Title: ADP-ribosylation factor-like protein 2 (ARL2) in Homo sapiens [P36404] (entries 1 to 210 of 631)

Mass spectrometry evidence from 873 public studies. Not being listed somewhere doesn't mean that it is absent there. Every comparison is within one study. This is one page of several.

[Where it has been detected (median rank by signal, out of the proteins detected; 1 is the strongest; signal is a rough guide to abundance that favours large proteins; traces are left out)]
• germinal vesicle oocytes  rank 210 of 6000 (1 study)
• 2-cell embryo  rank 220 of 6100 (1 study)
• IMR-90 cells  rank 320 of 7500 (1 study)
• blastocyst  rank 430 of 5800 (1 study)
• iPSC-derived dopaminergic neurons  rank 870 of 8800 (1 study)
• telencephalic organoids  rank 720 of 5900 (1 study)
• trophectoderm-like cells  rank 880 of 8600 (1 study)
• oocytes  rank 440 of 1900 (1 study)
• left ventricle myocardium  rank 620 of 2800 (1 study)
• OVSAHO cells  rank 830 of 5000 (1 study)
• pluripotent stem cells  rank 890 of 5600 (1 study)
• temporal cortex  rank 830 of 4800 (2 studies, 480 to 1200)
• jejunal enteroids  rank 990 of 6700 (1 study)
• CaOV3 cells  rank 870 of 5000 (1 study)
• ES-2 cells  rank 910 of 4800 (1 study)
• HEK293A cells  rank 880 of 4400 (1 study)
• ChiPS4 cells  rank 840 of 3900 (1 study)
• semen  rank 570 of 1800 (1 study)
• neural progenitor cells  rank 1200 of 7300 (3 studies, 830 to 1500)
• gingival fibroblasts (Homo sapiens with Human alphaherpesvirus 1)  rank 1000 of 5200 (1 study)
• substantia nigra  rank 1100 of 4800 (3 studies, 940 to 1300)
• sperm  rank 1000 of 4500 (6 studies, 480 to 3100)
• SaOS-2 cells  rank 1100 of 5400 (2 studies, 930 to 1300)
• LX-2 cells  rank 1300 of 7300 (2 studies, 910 to 1800)
• UMRC-2 cells  rank 770 of 2400 (1 study)
• prostate cancer cells  rank 1600 of 9600 (1 study)
• LPS141 cells  rank 1300 of 6600 (1 study)
• double-positive cells  rank 1200 of 5800 (1 study)
• skeletal muscle myotubes  rank 960 of 3600 (1 study)
• iPSC-derived cardiomyocyte differentiation culture  rank 1100 of 4400 (1 study)
• induced neurons  rank 1300 of 5900 (5 studies, 1200 to 3800)
• iPSC-derived midbrain dopaminergic neurons  rank 1400 of 6800 (2 studies, 1100 to 1700)
• iPSC-derived midbrain progenitor cells  rank 1400 of 6700 (1 study)
• Purkinje cells  rank 1000 of 3400 (1 study)
• cultured adipocytes  rank 1400 of 6000 (1 study)
• neurons  rank 1400 of 5800 (1 study)
• MEG-01 cells  rank 1500 of 7300 (2 studies, 790 to 2300)
• BT-474 cells  rank 1400 of 5800 (4 studies, 810 to 1500)
• SK-MEL-2 cells  rank 1500 of 6600 (1 study)
• Flp-In T-REx 293 cells  rank 1600 of 8300 (1 study)
• EA.hy926 cells  rank 1600 of 7900 (2 studies, 1300 to 1900)
• IGROV1 cells  rank 1300 of 5200 (1 study)
• HD-MB03 cells  rank 1200 of 4300 (2 studies, 990 to 1400)
• HAP1 cells  rank 1600 of 7000 (12 studies, middle half 1300 to 2200)
• BE(2)-C cells  rank 1600 of 7400 (1 study)
• PSN1 cells  rank 1800 of 8900 (1 study)
• KM12SM cells  rank 1500 of 6700 (1 study)
• brain organoids (Homo sapiens with Oropouche virus)  rank 1400 of 5200 (1 study)
• HT-29 cells  rank 1700 of 8300 (4 studies, 1400 to 4600)
• MFM223 and MDA-MB-231 cells  rank 1600 of 6900 (1 study)
• HEK293 Flp-In cells  rank 1800 of 8400 (1 study)
• neural stem cells  rank 1800 of 8400 (2 studies, 1700 to 1900)
• induced pluripotent stem cells  rank 1700 of 7300 (17 studies, middle half 1500 to 2800)
• H441 cells  rank 1700 of 7700 (2 studies, 1700 to 1800)
• MV4-11 cells  rank 1700 of 7000 (4 studies, 1200 to 2800)
• differentiated neurons  rank 1100 of 3200 (1 study)
• MelJuSo cells  rank 1600 of 6700 (1 study)
• H1299 cells  rank 1700 of 7300 (3 studies, 1300 to 2500)
• HUVEC  rank 1800 of 7500 (4 studies, 1200 to 1900)
• H460 cells  rank 1600 of 6500 (1 study)
• HFFF-TERT fibroblasts (Homo sapiens with human cytomegalovirus)  rank 1600 of 5800 (1 study)
• BLM cells  rank 1800 of 7700 (1 study)
• LM2 cells  rank 1800 of 7400 (1 study)
• A2780 cells  rank 1800 of 7300 (3 studies, 1000 to 2700)
• A431 cells  rank 1600 of 6200 (4 studies, 1200 to 3800)
• platelets  rank 1300 of 3800 (2 studies, 1100 to 1500)
• KM12C cells  rank 1700 of 6800 (1 study)
• endothelial colony forming cells  rank 1900 of 8300 (1 study)
• SK-N-BE(2)-C cells  rank 1500 of 4700 (1 study)
• SK-BR-3 cells  rank 1600 of 5600 (1 study)
• KURAMOCHI cells  rank 1500 of 5100 (1 study)
• soleus muscle  rank 1300 of 3600 (1 study)
• reticulocytes  rank 740 of 1200 (1 study)
• neuroepithelial stem cells  rank 1200 of 3200 (1 study)
• occipital artery  rank 1400 of 4200 (1 study)
• 22Rv1 cells  rank 1700 of 6300 (4 studies, 1500 to 2200)
• glioblastoma cells  rank 1900 of 7200 (3 studies, 1400 to 2700)
• MDA-MB-231-LM2 cells  rank 1600 of 5600 (1 study)
• Panc-1 cells  rank 1700 of 6200 (6 studies, 1200 to 4000)
• A549 cells (Homo sapiens with Simian adenovirus Y25 with Severe acute respiratory syndrome coronavirus 2)  rank 1800 of 6400 (1 study)
• Jurkat cells  rank 1800 of 6700 (12 studies, middle half 1500 to 3000)
• QBI-293 cells  rank 1900 of 7000 (1 study)
• cardiac endothelial cells  rank 2000 of 8400 (1 study)
• brainstem  rank 1400 of 4000 (1 study)
• NCI-H660 cells  rank 2200 of 9500 (1 study)
• umbilical vein endothelial cells  rank 1700 of 5900 (3 studies, 1300 to 2300)
• BEAS-2B cells  rank 1600 of 5100 (2 studies, 1400 to 1900)
• SW1463 cells  rank 2100 of 8600 (1 study)
• lung adenocarcinoma cells  rank 1900 of 7100 (2 studies)
• teratoma  rank 1300 of 3400 (1 study)
• skin tumor  rank 1900 of 6500 (1 study)
• mobilized peripheral blood CD34+ cells  rank 2100 of 8300 (1 study)
• sensorimotor cortex  rank 1300 of 3200 (1 study)
• brain microvascular endothelial cells  rank 1600 of 4900 (5 studies, 1500 to 2700)
• jejunal mucosa  rank 1900 of 6400 (1 study)
• 143B cells  rank 1600 of 4500 (1 study)
• brain endothelial cells  rank 2200 of 8500 (1 study)
• A549 cells  rank 1900 of 6400 (25 studies, middle half 1500 to 2800)
• colon cancer cells  rank 1800 of 6100 (1 study)
• iPSC-derived astrocytes  rank 2000 of 6800 (4 studies, 1400 to 2600)
• GSC456 glioblastoma stem cells  rank 2000 of 7000 (1 study)
• T cells  rank 1500 of 4000 (5 studies, 1300 to 2400)
• LNCaP cells  rank 1900 of 6100 (6 studies, 1100 to 2100)
• middle temporal gyrus  rank 1400 of 3200 (1 study)
• iPS cells  rank 1500 of 3800 (4 studies, 1000 to 1900)
• U-87 MG cells  rank 2100 of 7400 (3 studies, 1300 to 3600)
• kidney endothelial cells  rank 2200 of 8500 (1 study)
• NIH:OVCAR-3 cells  rank 1700 of 4900 (1 study)
• dermal fibroblasts  rank 1800 of 5700 (7 studies, 1400 to 2800)
• cerebral organoids  rank 1900 of 6100 (7 studies, 1200 to 3600)
• lung endothelial cells  rank 2300 of 8500 (1 study)
• MEL202 R625G-DEG cells  rank 2200 of 7900 (1 study)
• pancreatic cancer cells  rank 1900 of 5900 (2 studies, 1500 to 2300)
• iPSC-derived astrocytes (Homo sapiens with JC polyomavirus)  rank 2200 of 7600 (1 study)
• temporal artery  rank 1600 of 4200 (1 study)
• dentate gyrus  rank 1700 of 4900 (1 study)
• Flp-In 293 cells  rank 2200 of 7700 (1 study)
• coronary artery endothelial cells  rank 1700 of 4700 (3 studies, 1700 to 1900)
• AC16 cells  rank 2000 of 6500 (2 studies, 1300 to 2700)
• MOLT-4 cells  rank 1900 of 5600 (2 studies, 1800 to 1900)
• T47D cells  rank 1800 of 5200 (6 studies, 1400 to 2100)
• glioma stem cells  rank 2300 of 8500 (2 studies, 2200 to 2400)
• MCF-7 cells  rank 2000 of 6100 (22 studies, middle half 1500 to 2800)
• BT-549 cells  rank 1900 of 5900 (4 studies, 1100 to 2900)
• SH-SY5Y cells  rank 2200 of 7500 (13 studies, middle half 1300 to 2900)
• A375R cells  rank 1900 of 5600 (1 study)
• HEL cells  rank 1900 of 5500 (1 study)
• cancer-associated fibroblasts  rank 2100 of 6700 (2 studies, 1600 to 2500)
• SW620 cells  rank 2100 of 6800 (3 studies, 1600 to 4400)
• adrenal gland  rank 2100 of 6900 (2 studies, 1400 to 2800)
• MIA PaCa-2 cells  rank 2000 of 6100 (8 studies, middle half 1800 to 2300)
• temporal lobe  rank 1600 of 3800 (1 study)
• JHOC-5 cells  rank 2100 of 6900 (2 studies, 1500 to 2700)
• MDA-MB-231 cells  rank 1800 of 4900 (28 studies, middle half 1700 to 2200)
• LUHMES cells  rank 1800 of 4700 (2 studies, 1400 to 2200)
• NCI-H1975 cells  rank 2300 of 7900 (1 study)
• cerebral cortex  rank 1900 of 5500 (5 studies, 1700 to 2900)
• MCF10A cells  rank 2100 of 6800 (6 studies, 1900 to 2700)
• kidney cortex  rank 1800 of 4600 (2 studies, 1600 to 1900)
• HFF-1 cells  rank 1900 of 5400 (3 studies, 1700 to 3500)
• T-REx-293 cells  rank 2200 of 7100 (2 studies, 1900 to 2400)
• SK-MEL-147 cells  rank 2300 of 8000 (1 study)
• SNU-423 cells  rank 2100 of 6600 (1 study)
• iPSC-derived neurons  rank 2100 of 6800 (6 studies, 1500 to 4800)
• SK-N-BE(2) cells  rank 2100 of 6600 (2 studies, 1400 to 2800)
• brain  rank 1700 of 4500 (4 studies, 1200 to 2800)
• EGI-1 cells  rank 2000 of 5800 (1 study)
• lymphoma cell lines  rank 2500 of 9100 (1 study)
• WM239A cells  rank 2200 of 7200 (1 study)
• iPSC-derived cortical neurons  rank 1900 of 5500 (2 studies, 1800 to 2100)
• medulloblastoma  rank 2300 of 7700 (2 studies, 1800 to 2800)
• HEK293T cells  rank 2000 of 6000 (30 studies, middle half 1400 to 2900)
• liver endothelial cells  rank 2400 of 8400 (1 study)
• heart  rank 1700 of 4200 (3 studies, 1500 to 1800)
• skin organoid epidermis  rank 2200 of 7100 (1 study)
• A549 cells (Homo sapiens with Influenza A virus)  rank 2200 of 7100 (4 studies, 1800 to 4200)
• BT-20 cells  rank 1700 of 4000 (1 study)
• skin  rank 1900 of 5200 (3 studies, 1700 to 2000)
• melanoma  rank 2300 of 7300 (3 studies, 1200 to 2800)
• blood outgrowth endothelial cells  rank 2400 of 8300 (1 study)
• THP-1 cells  rank 2000 of 5900 (9 studies, middle half 1700 to 2400)
• imBMEP-A cells  rank 1600 of 3500 (1 study)
• SUM159PT cells  rank 2000 of 5600 (5 studies, 920 to 3700)
• iPSC-derived cardiomyocytes  rank 2200 of 6400 (4 studies, 1100 to 3500)
• bone marrow reticulocytes  rank 1100 of 1700 (1 study)
• CHLA-266 cells  rank 1400 of 2700 (1 study)
• T24 cells  rank 1500 of 3000 (3 studies, 820 to 1800)
• kidney  rank 1600 of 3600 (4 studies, 1100 to 2000)
• A375 cells  rank 2200 of 6200 (10 studies, middle half 1800 to 2500)
• synovial membrane  rank 2300 of 7000 (1 study)
• SF188 cells  rank 1400 of 2800 (1 study)
• PC-3 cells  rank 2200 of 6400 (9 studies, middle half 2200 to 2600)
• A549 cells (Homo sapiens with Influenza B virus)  rank 2000 of 5300 (1 study)
• SW480 cells  rank 2300 of 6900 (7 studies, 1100 to 4200)
• colon organoids  rank 2400 of 7500 (1 study)
• NT2-D1 cells  rank 1900 of 4800 (1 study)
• HepG2 cells  rank 2300 of 6700 (17 studies, middle half 1900 to 2400)
• MO3.13 cells  rank 1200 of 1700 (1 study)
• white matter  rank 1700 of 3600 (3 studies, 1100 to 1900)
• NB1 cells  rank 2500 of 8300 (2 studies, 1600 to 3500)
• bronchoalveolar lavage fluid  rank 1900 of 4600 (1 study)
• parietal cortex  rank 1700 of 3700 (1 study)
• retinal pigment epithelium  rank 2400 of 7100 (1 study)
• HEK293 cells  rank 2200 of 6200 (42 studies, middle half 1800 to 2800)
• LS174T cells  rank 2200 of 6000 (1 study)
• DLD-1 cells  rank 2700 of 8900 (3 studies, 2200 to 3300)
• intrahepatic cholangiocarcinoma cell lines  rank 1500 of 2700 (1 study)
• SK-OV-3 cells  rank 2000 of 4900 (2 studies, 1100 to 2900)
• prefrontal cortex  rank 2700 of 8500 (1 study)
• placenta barrier model  rank 2400 of 7000 (1 study)
• GP2d cells  rank 2300 of 6200 (1 study)
• AGS cells  rank 2100 of 5300 (3 studies, 2100 to 4100)
• jejunal enterocytes  rank 2300 of 6200 (1 study)
• patient-derived tumoroids  rank 2400 of 6600 (1 study)
• mammary xenograft tumor (Homo sapiens with Mus musculus)  rank 2600 of 8100 (1 study)
• T-ALL cells  rank 2500 of 7500 (1 study)
• HCC1937 cells  rank 1800 of 4100 (1 study)
• MDA-MB-468 cells  rank 2300 of 6200 (4 studies, 1700 to 4200)
• SNU-387 cells  rank 2300 of 6300 (2 studies, 1400 to 3200)
• cancer cell lines  rank 2400 of 6900 (2 studies, 1600 to 3300)
• NCI-H23 cells  rank 2300 of 6100 (2 studies, 2200 to 2300)
• HMy2.C1R cells  rank 2600 of 7700 (1 study)
• LGG275 astrocytoma cells  rank 2100 of 5300 (1 study)
• rectal cancer  rank 1800 of 4000 (1 study)
• DU145 cells  rank 2300 of 6200 (2 studies, 2200 to 2400)
• colon goblet cells  rank 2400 of 6800 (1 study)
• lentoid bodies  rank 2700 of 8700 (1 study)
• U251 cells  rank 2200 of 5400 (3 studies, 1600 to 3600)
• H4 neuroglioma cells  rank 1700 of 3500 (1 study)
• OECM-1 cells  rank 2400 of 6700 (1 study)